## I79_013957, Host cell factor, Cricetulus griseus [G3HSV9]

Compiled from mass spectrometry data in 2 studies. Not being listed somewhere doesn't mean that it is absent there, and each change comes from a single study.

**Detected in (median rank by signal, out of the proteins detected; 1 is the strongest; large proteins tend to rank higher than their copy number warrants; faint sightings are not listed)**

• CHO-K1GS cells; #1700 of 4700 (1 study)
• CHO-K1 cells; #1900 of 5000 (2 studies, 1800 to 2000)

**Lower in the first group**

• stationary phase (168 h) vs exponential growth phase (96 h), in non-antibody-producing CHO-K1GS cells grown in shake-flask culture: 1.8-fold (n=4)